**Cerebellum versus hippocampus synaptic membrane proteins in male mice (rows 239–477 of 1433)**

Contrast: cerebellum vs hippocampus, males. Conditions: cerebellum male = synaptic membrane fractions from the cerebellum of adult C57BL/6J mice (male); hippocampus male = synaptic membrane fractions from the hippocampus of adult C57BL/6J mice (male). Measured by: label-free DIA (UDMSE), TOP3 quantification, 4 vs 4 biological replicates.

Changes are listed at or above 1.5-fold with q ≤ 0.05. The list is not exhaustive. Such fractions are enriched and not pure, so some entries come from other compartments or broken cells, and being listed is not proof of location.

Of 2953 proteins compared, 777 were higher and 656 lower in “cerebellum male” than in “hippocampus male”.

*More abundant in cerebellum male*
H2az2 (Histone H2A.V): 4.9-fold, 4/4 agree; Hnrnpa0 (Heterogeneous nuclear ribonucleoprotein A0): 4.9-fold, 4/4 agree; Ddah2 (Putative hydrolase DDAH2): 4.9-fold, 4/4 agree; Prune2 (Protein prune homolog 2): 4.8-fold, 4/4 agree; Capn2 (Calpain-2 catalytic subunit): 4.7-fold, 4/4 agree; Nos1 (Nitric oxide synthase 1): 4.6-fold, 4/4 agree; Cadps2 (Calcium-dependent secretion activator 2): 4.6-fold, 4/4 agree; Fkbp4 (Peptidyl-prolyl cis-trans isomerase FKBP4): 4.6-fold, 4/4 agree; Tuba8 (Tubulin alpha-8 chain): 4.5-fold, 4/4 agree; Baz1b (Tyrosine-protein kinase BAZ1B): 4.5-fold, 4/4 agree; Rps27a (Ubiquitin-ribosomal protein eS31 fusion protein): 4.5-fold, 4/4 agree; Pfn1 (Profilin-1): 4.4-fold, 4/4 agree; Cacna2d2 (Voltage-dependent calcium channel subunit alpha-2/delta-2): 4.4-fold, 4/4 agree; Ank1 (Ankyrin-1): 4.4-fold, 4/4 agree; Plcb3 (1-phosphatidylinositol 4,5-bisphosphate phosphodiesterase beta-3): 4.4-fold, 4/4 agree; Snrpf (Small nuclear ribonucleoprotein F): 4.4-fold, 4/4 agree; Mcam (Cell surface glycoprotein MUC18): 4.3-fold, 4/4 agree; Slc6a5 (Sodium- and chloride-dependent glycine transporter 2): 4.2-fold, 4/4 agree; H1-0 (Histone H1.0): 4.2-fold, 4/4 agree; Pmfbp1 (Polyamine-modulated factor 1-binding protein 1): 4.2-fold, 4/4 agree; Mecp2 (Methyl-CpG-binding protein 2): 4.2-fold, 4/4 agree; Lgi2 (Leucine-rich repeat LGI family member 2): 4.2-fold, 4/4 agree; Cotl1 (Coactosin-like protein): 4.2-fold, 4/4 agree.
Ppp2r2b (Serine/threonine-protein phosphatase 2A 55 kDa regulatory subunit B beta isoform): 4.2-fold, 4/4 agree; Erh (Enhancer of rudimentary homolog): 4.1-fold, 4/4 agree; Diras1 (GTP-binding protein Di-Ras1): 4.1-fold, 4/4 agree; Eea1 (Early endosome antigen 1): 4.1-fold, 4/4 agree; Prex1 (Phosphatidylinositol 3,4,5-trisphosphate-dependent Rac exchanger 1 protein): 4.1-fold, 4/4 agree; Dgkz (Diacylglycerol kinase zeta): 4.1-fold, 4/4 agree; Glyr1 (Cytokine-like nuclear factor N-PAC): 4-fold, 4/4 agree; Ablim3 (Actin-binding LIM protein 3): 4-fold, 4/4 agree; Camk4 (Calcium/calmodulin-dependent protein kinase type IV): 4-fold, 4/4 agree; Rbm3 (RNA-binding protein 3): 4-fold, 4/4 agree; Adh5 (Alcohol dehydrogenase class-3): 4-fold, 4/4 agree; Nsg1 (Neuronal vesicle trafficking-associated protein 1): 4-fold, 4/4 agree; Top2b (DNA topoisomerase 2-beta): 4-fold, 4/4 agree; Cse1l (Exportin-2): 3.9-fold, 4/4 agree; Itpr1 (Inositol 1,4,5-trisphosphate-gated calcium channel ITPR1): 3.9-fold, 4/4 agree; Tra2b (Transformer-2 protein homolog beta): 3.9-fold, 4/4 agree; Cox7a2 (Cytochrome c oxidase subunit 7A2, mitochondrial): 3.9-fold, 4/4 agree; Kmt2a (Histone-lysine N-methyltransferase 2A): 3.8-fold, 4/4 agree; Ppp1r1b (Protein phosphatase 1 regulatory subunit 1B): 3.8-fold, 4/4 agree; Tex14 (Inactive serine/threonine-protein kinase TEX14): 3.8-fold, 4/4 agree; Dock9 (Dedicator of cytokinesis protein 9): 3.8-fold, 4/4 agree; St13 (Hsc70-interacting protein): 3.7-fold, 4/4 agree; Vim (Vimentin): 3.7-fold, 4/4 agree.
Rnh1 (Ribonuclease inhibitor): 3.7-fold, 4/4 agree; Rps18 (Small ribosomal subunit protein uS13): 3.7-fold, 4/4 agree; Acsbg1 (Long-chain-fatty-acid--CoA ligase ACSBG1): 3.7-fold, 4/4 agree; Manf (Mesencephalic astrocyte-derived neurotrophic factor): 3.7-fold, 4/4 agree; Ak4 (Adenylate kinase 4, mitochondrial): 3.6-fold, 4/4 agree; Srsf7 (Serine/arginine-rich splicing factor 7): 3.6-fold, 4/4 agree; Cep85 (Centrosomal protein of 85 kDa): 3.6-fold, 4/4 agree; Srsf2 (Serine/arginine-rich splicing factor 2): 3.6-fold, 4/4 agree; Dync1li1 (Cytoplasmic dynein 1 light intermediate chain 1): 3.6-fold, 4/4 agree; Ewsr1 (RNA-binding protein EWS): 3.5-fold, 4/4 agree; Npm1 (Nucleophosmin): 3.5-fold, 4/4 agree; Rdh11 (Retinol dehydrogenase 11): 3.5-fold, 4/4 agree; Slc4a4 (Electrogenic sodium bicarbonate cotransporter 1): 3.5-fold, 4/4 agree; Rasal3 (RAS protein activator like-3): 3.5-fold, 3/3 agree; Cplx1 (Complexin-1): 3.5-fold, 4/4 agree; Pafah1b2 (Platelet-activating factor acetylhydrolase IB subunit alpha2): 3.4-fold, 4/4 agree; S100b (Protein S100-B): 3.4-fold, 4/4 agree; Psip1 (PC4 and SFRS1-interacting protein): 3.4-fold, 4/4 agree; Tnc (Tenascin): 3.4-fold, 4/4 agree; Ehd1 (EH domain-containing protein 1): 3.4-fold, 4/4 agree; Gstm1 (Glutathione S-transferase Mu 1): 3.4-fold, 4/4 agree; Cbx5 (Chromobox protein homolog 5): 3.4-fold, 4/4 agree; Arhgap26 (Rho GTPase-activating protein 26): 3.4-fold, 4/4 agree.
Rbm14 (RNA-binding protein 14): 3.4-fold, 4/4 agree; Smarce1 (SWI/SNF-related matrix-associated actin-dependent regulator of chromatin subfamily E member 1): 3.4-fold, 4/4 agree; Macroh2a1 (Core histone macro-H2A.1): 3.3-fold, 4/4 agree; Pgm1 (Phosphoglucomutase-1): 3.3-fold, 4/4 agree; Nop58 (Nucleolar protein 58): 3.3-fold, 4/4 agree; Ak1 (Adenylate kinase isoenzyme 1): 3.3-fold, 4/4 agree; Atl2 (Atlastin-2): 3.3-fold, 4/4 agree; Cacna1s (Voltage-dependent L-type calcium channel subunit alpha-1S): 3.3-fold, 4/4 agree; Ssb (Lupus La protein homolog): 3.3-fold, 4/4 agree; Macroh2a2 (Core histone macro-H2A.2): 3.3-fold, 4/4 agree; Rars1 (Arginine--tRNA ligase, cytoplasmic): 3.3-fold, 4/4 agree; Cnn3 (Calponin-3): 3.3-fold, 4/4 agree; Wdr81 (WD repeat-containing protein 81): 3.3-fold, 4/4 agree; Inpp1 (Inositol polyphosphate 1-phosphatase): 3.2-fold, 4/4 agree; Epb41 (Protein 4.1): 3.2-fold, 4/4 agree; Eftud2 (116 kDa U5 small nuclear ribonucleoprotein component): 3.2-fold, 4/4 agree; Ubqln2 (Ubiquilin-2): 3.2-fold, 4/4 agree; Gpd1 (Glycerol-3-phosphate dehydrogenase [NAD(+)], cytoplasmic): 3.2-fold, 4/4 agree; Cyfip1 (Cytoplasmic FMR1-interacting protein 1): 3.2-fold, 4/4 agree; Cenpv (Centromere protein V): 3.2-fold, 4/4 agree; Helz (Probable helicase with zinc finger domain): 3.2-fold, 4/4 agree; Cfl2 (Cofilin-2): 3.2-fold, 4/4 agree; Rpl9 (Large ribosomal subunit protein uL6): 3.1-fold, 4/4 agree.
Kcnj10 (ATP-sensitive inward rectifier potassium channel 10): 3.1-fold, 4/4 agree; Cntn2 (Contactin-2): 3.1-fold, 4/4 agree; Tpm1 (Tropomyosin alpha-1 chain): 3.1-fold, 4/4 agree; Capns1 (Calpain small subunit 1): 3.1-fold, 4/4 agree; Agap1 (Arf-GAP with GTPase, ANK repeat and PH domain-containing protein 1): 3.1-fold, 4/4 agree; Gria4 (Glutamate receptor 4): 3.1-fold, 4/4 agree; Glo1 (Lactoylglutathione lyase): 3.1-fold, 4/4 agree; Cenpe (Centromere-associated protein E): 3.1-fold, 4/4 agree; Tmpo (Lamina-associated polypeptide 2, isoforms beta/delta/epsilon/gamma): 3.1-fold, 4/4 agree; Ncl (Nucleolin): 3.1-fold, 4/4 agree; Mpp3 (MAGUK p55 subfamily member 3): 3.1-fold, 4/4 agree; Hnrnpll (Heterogeneous nuclear ribonucleoprotein L-like): 3.1-fold, 4/4 agree; Rbm8a (RNA-binding protein 8A): 3.1-fold, 4/4 agree; Specc1 (Cytospin-B): 3.1-fold, 4/4 agree; Prpf19 (Pre-mRNA-processing factor 19): 3.1-fold, 4/4 agree; Pea15 (Astrocytic phosphoprotein PEA-15): 3.1-fold, 4/4 agree; Pitpnm1 (Membrane-associated phosphatidylinositol transfer protein 1): 3.1-fold, 4/4 agree; Ilf3 (Interleukin enhancer-binding factor 3): 3-fold, 4/4 agree; Nono (Non-POU domain-containing octamer-binding protein): 3-fold, 4/4 agree; Brca1 (Breast cancer type 1 susceptibility protein homolog): 3-fold, 4/4 agree.

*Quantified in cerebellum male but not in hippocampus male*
Stag1 (Cohesin subunit SA-1): 4/4 replicates; Septin10 (Septin-10): 4/4 replicates; Mcts1 (Malignant T-cell-amplified sequence 1): 4/4 replicates; Flnb (Filamin-B): 4/4 replicates; Kcnip1 (A-type potassium channel modulatory protein KCNIP1): 4/4 replicates; Cad (Multifunctional protein CAD): 4/4 replicates; Mybbp1a (Myb-binding protein 1A): 4/4 replicates; C3 (Complement C3): 4/4 replicates; Klc4 (Kinesin light chain 4): 4/4 replicates; Nit1 (Deaminated glutathione amidase): 4/4 replicates; Hck (Tyrosine-protein kinase HCK): 4/4 replicates; Diaph2 (Protein diaphanous homolog 2): 4/4 replicates; Ppp2r2d (Serine/threonine-protein phosphatase 2A 55 kDa regulatory subunit B delta isoform): 4/4 replicates; Ap3m1 (AP-3 complex subunit mu-1): 4/4 replicates; Lrrc1 (Leucine-rich repeat-containing protein 1): 4/4 replicates.

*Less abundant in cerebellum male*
Des (Desmin): 5.9-fold, 4/4 agree; Dmtn (Dematin): 5.8-fold, 4/4 agree; Lzts3 (Leucine zipper putative tumor suppressor 3): 5.7-fold, 4/4 agree; Clpb (Mitochondrial disaggregase): 5.7-fold, 4/4 agree; Adgrl1 (Adhesion G protein-coupled receptor L1): 5.7-fold, 4/4 agree; Dlgap3 (Disks large-associated protein 3): 5.7-fold, 4/4 agree; Kctd16 (BTB/POZ domain-containing protein KCTD16): 5.7-fold, 4/4 agree; Tenm3 (Teneurin-3): 5.7-fold, 2/2 agree; Gng4 (Guanine nucleotide-binding protein G(I)/G(S)/G(O) subunit gamma-4): 5.7-fold, 4/4 agree; Nav1 (Neuron navigator 1): 5.6-fold, 4/4 agree; Nptxr (Neuronal pentraxin receptor): 5.5-fold, 4/4 agree; Gfra2 (GDNF family receptor alpha-2): 5.5-fold, 4/4 agree; Olfm2 (Noelin-2): 5.5-fold, 4/4 agree; Cacna1e (Voltage-dependent R-type calcium channel subunit alpha-1E): 5.5-fold, 4/4 agree; Actn2 (Alpha-actinin-2): 5.4-fold, 4/4 agree.
Cyp46a1 (Cholesterol 24-hydroxylase): 5.4-fold, 4/4 agree; Plppr4 (Phospholipid phosphatase-related protein type 4): 5.3-fold, 4/4 agree; Cyld (Ubiquitin carboxyl-terminal hydrolase CYLD): 5.3-fold, 4/4 agree; Eci2 (Enoyl-CoA delta isomerase 2): 5.3-fold, 4/4 agree; Il1rapl1 (Interleukin-1 receptor accessory protein-like 1): 5.2-fold, 4/4 agree; Pitpnm2 (Membrane-associated phosphatidylinositol transfer protein 2): 5.2-fold, 4/4 agree; Rasgrp1 (RAS guanyl-releasing protein 1): 5.2-fold, 2/2 agree; Gda (Guanine deaminase): 5.1-fold, 4/4 agree; Rap2b (Ras-related protein Rap-2b): 5.1-fold, 4/4 agree; Ephb3 (Ephrin type-B receptor 3): 5.1-fold, 4/4 agree; Pak5 (Serine/threonine-protein kinase PAK 5): 5.1-fold, 4/4 agree; Gpc1 (Glypican-1): 5.1-fold, 4/4 agree; Cacna1b (Voltage-dependent N-type calcium channel subunit alpha-1B): 5.1-fold, 4/4 agree; Rapgef2 (Rap guanine nucleotide exchange factor 2): 5-fold, 4/4 agree; Cacnb1 (Voltage-dependent L-type calcium channel subunit beta-1): 5-fold, 4/4 agree.
Hpcal4 (Hippocalcin-like protein 4): 4.9-fold, 4/4 agree; Cit (Citron Rho-interacting kinase): 4.9-fold, 4/4 agree; C1qa (Complement C1q subcomponent subunit A): 4.9-fold, 4/4 agree; Plxna2 (Plexin-A2): 4.8-fold, 4/4 agree; Qrsl1 (Glutamyl-tRNA(Gln) amidotransferase subunit A, mitochondrial): 4.8-fold, 4/4 agree; Nwd2 (NACHT and WD repeat domain-containing protein 2): 4.7-fold, 4/4 agree; Kiaa1549 (UPF0606 protein KIAA1549): 4.7-fold, 4/4 agree; Cpne4 (Copine-4): 4.7-fold, 2/2 agree; Prrt3 (Proline-rich transmembrane protein 3): 4.7-fold, 4/4 agree; Gstm3 (Glutathione S-transferase Mu 3): 4.7-fold, 4/4 agree; Mrtfb (Myocardin-related transcription factor B): 4.7-fold, 3/3 agree; Cacna2d3 (Voltage-dependent calcium channel subunit alpha-2/delta-3): 4.7-fold, 4/4 agree; Olfm1 (Noelin): 4.7-fold, 4/4 agree; Zgrf1 (5'-3' DNA helicase ZGRF1): 4.6-fold, 3/3 agree; Ccdc177 (Coiled-coil domain-containing protein 177): 4.5-fold, 4/4 agree.
Actn1 (Alpha-actinin-1): 4.5-fold, 4/4 agree; Tenm2 (Teneurin-2): 4.5-fold, 4/4 agree; Dlg3 (Disks large homolog 3): 4.5-fold, 4/4 agree; Pgam5 (Serine/threonine-protein phosphatase PGAM5, mitochondrial): 4.5-fold, 4/4 agree; Grm3 (Metabotropic glutamate receptor 3): 4.4-fold, 4/4 agree; Acaca (Acetyl-CoA carboxylase 1): 4.4-fold, 4/4 agree; Nsmf (NMDA receptor synaptonuclear signaling and neuronal migration factor): 4.4-fold, 4/4 agree; Crym (Ketimine reductase mu-crystallin): 4.4-fold, 4/4 agree; Slc1a1 (Excitatory amino acid transporter 3): 4.3-fold, 4/4 agree; Ptpn5 (Tyrosine-protein phosphatase non-receptor type 5): 4.3-fold, 4/4 agree; Cdkl5 (Cyclin-dependent kinase-like 5): 4.3-fold, 4/4 agree; Wasf1 (Actin-binding protein WASF1): 4.2-fold, 4/4 agree; Prrt1 (Proline-rich transmembrane protein 1): 4.2-fold, 4/4 agree; Xkr4 (XK-related protein 4): 4.2-fold, 4/4 agree; Shank3 (SH3 and multiple ankyrin repeat domains protein 3): 4.2-fold, 4/4 agree.
Fam171b (Protein FAM171B): 4.2-fold, 4/4 agree; Tyro3 (Tyrosine-protein kinase receptor TYRO3): 4.2-fold, 4/4 agree; Ptprd (Receptor-type tyrosine-protein phosphatase delta): 4.2-fold, 4/4 agree; Begain (Brain-enriched guanylate kinase-associated protein): 4.2-fold, 4/4 agree; Gabra3 (Gamma-aminobutyric acid receptor subunit alpha-3): 4.1-fold, 4/4 agree; Mlip (Muscular LMNA-interacting protein): 4.1-fold, 4/4 agree; Dgkb (Diacylglycerol kinase beta): 4.1-fold, 4/4 agree; Krt8 (Keratin, type II cytoskeletal 8): 4.1-fold, 4/4 agree; Armc10 (Armadillo repeat-containing protein 10): 4.1-fold, 4/4 agree; Lmtk3 (Serine/threonine-protein kinase LMTK3): 4-fold, 4/4 agree; Ptprs (Receptor-type tyrosine-protein phosphatase S): 4-fold, 4/4 agree; Acta1 (Actin, alpha skeletal muscle): 4-fold, 4/4 agree; Plcb1 (1-phosphatidylinositol 4,5-bisphosphate phosphodiesterase beta-1): 4-fold, 4/4 agree; Skt (Sickle tail protein): 4-fold, 4/4 agree; Plppr3 (Phospholipid phosphatase-related protein type 3): 4-fold, 3/3 agree.
Hbb-y (Hemoglobin subunit epsilon-Y2): 3.9-fold, 3/3 agree; Sh3kbp1 (SH3 domain-containing kinase-binding protein 1): 3.9-fold, 4/4 agree; C2cd2l (Phospholipid transfer protein C2CD2L): 3.9-fold, 4/4 agree; Rab11fip2 (Rab11 family-interacting protein 2): 3.9-fold, 4/4 agree; Fbxl16 (F-box/LRR-repeat protein 16): 3.9-fold, 4/4 agree; Nrn1 (Neuritin): 3.9-fold, 4/4 agree; Cdh13 (Cadherin-13): 3.8-fold, 4/4 agree; Lrfn1 (Leucine-rich repeat and fibronectin type III domain-containing protein 1): 3.8-fold, 4/4 agree; Dclk1 (Serine/threonine-protein kinase DCLK1): 3.8-fold, 4/4 agree; Dlg4 (Disks large homolog 4): 3.8-fold, 4/4 agree; Sorcs3 (VPS10 domain-containing receptor SorCS3): 3.8-fold, 4/4 agree; Lrrc4b (Leucine-rich repeat-containing protein 4B): 3.8-fold, 4/4 agree; Tsc1 (Hamartin): 3.7-fold, 4/4 agree; Map2 (Microtubule-associated protein 2): 3.7-fold, 4/4 agree; Kif27 (Kinesin-like protein KIF27): 3.7-fold, 3/3 agree.
Rasgrf1 (Ras-specific guanine nucleotide-releasing factor 1): 3.7-fold, 4/4 agree; Cacna2d1 (Voltage-dependent calcium channel subunit alpha-2/delta-1): 3.7-fold, 4/4 agree; Ccsap (Centriole, cilia and spindle-associated protein): 3.6-fold, 4/4 agree; Iqsec2 (IQ motif and SEC7 domain-containing protein 2): 3.6-fold, 4/4 agree; Ntrk2 (BDNF/NT-3 growth factors receptor): 3.6-fold, 4/4 agree; Agap3 (Arf-GAP with GTPase, ANK repeat and PH domain-containing protein 3): 3.6-fold, 4/4 agree; Rfc1 (Replication factor C subunit 1): 3.5-fold, 4/4 agree; Naca (Nascent polypeptide-associated complex subunit alpha, muscle-specific form): 3.5-fold, 4/4 agree; Phf24 (PHD finger protein 24): 3.5-fold, 4/4 agree; Eps8l2 (Epidermal growth factor receptor kinase substrate 8-like protein 2): 3.5-fold, 4/4 agree; Ncan (Neurocan core protein): 3.5-fold, 4/4 agree; Pdk1 ([Pyruvate dehydrogenase (acetyl-transferring)] kinase isozyme 1, mitochondrial): 3.5-fold, 3/3 agree; Capn5 (Calpain-5): 3.5-fold, 4/4 agree; Adcy9 (Adenylate cyclase type 9): 3.4-fold, 4/4 agree; Ccar1 (Cell division cycle and apoptosis regulator protein 1): 3.4-fold, 4/4 agree.
Prrc2c (Protein PRRC2C): 3.4-fold, 4/4 agree; Ociad2 (OCIA domain-containing protein 2): 3.3-fold, 4/4 agree; Cep295 (Centrosomal protein of 295 kDa): 3.3-fold, 4/4 agree; Nell2 (Protein kinase C-binding protein NELL2): 3.3-fold, 4/4 agree; Fmn1 (Formin-1): 3.3-fold, 4/4 agree; Akap7 (A-kinase anchor protein 7 isoform gamma): 3.3-fold, 4/4 agree; Th (Tyrosine 3-monooxygenase): 3.3-fold, 3/3 agree.